**Human lateral orbitofrontal cortex in alcohol use disorder compared with control donors**

Post-mortem lateral orbitofrontal cortex (area 13L) from people diagnosed with alcohol use disorder under DSM-5 was compared with tissue from age- and sex-matched donors who abstained or drank socially. The orbitofrontal cortex balances decisions about reward and risk, and its dysfunction is thought to contribute to compulsive drinking. Whole tissue was measured with tandem mass tags.

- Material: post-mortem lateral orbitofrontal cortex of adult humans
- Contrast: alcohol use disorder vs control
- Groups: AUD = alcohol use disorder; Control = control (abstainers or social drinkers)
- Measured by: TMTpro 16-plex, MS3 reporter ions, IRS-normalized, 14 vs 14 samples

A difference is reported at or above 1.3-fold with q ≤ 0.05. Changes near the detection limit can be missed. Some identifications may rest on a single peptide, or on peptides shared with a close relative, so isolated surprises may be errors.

Of 4806 proteins compared, 2 were higher and 2 lower in “AUD” than in “Control”.

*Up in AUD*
ADIRF (Adipogenesis regulatory factor): 1.5x, 14/14 agree; ALDH4A1 (Delta-1-pyrroline-5-carboxylate dehydrogenase, mitochondrial): 1.3x, 14/14 agree.

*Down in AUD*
HMGCS2 (Hydroxymethylglutaryl-CoA synthase, mitochondrial): 7.5x, 14/14 agree; GLUL (Glutamine synthetase): 1.3x, 14/14 agree.

Few proteins pass the test, and three of the four are metabolic enzymes: mitochondrial HMGCS2, the rate-limiting enzyme of ketone body synthesis, is much lower in the disorder; glutamine synthetase, the astrocytic enzyme of the glutamate-glutamine cycle, is modestly lower; and ALDH4A1 of proline breakdown is higher. HMGCS2 is strongly induced by fasting and ketosis, so its level in post-mortem brain may partly reflect the donors' metabolic state before death rather than drinking alone.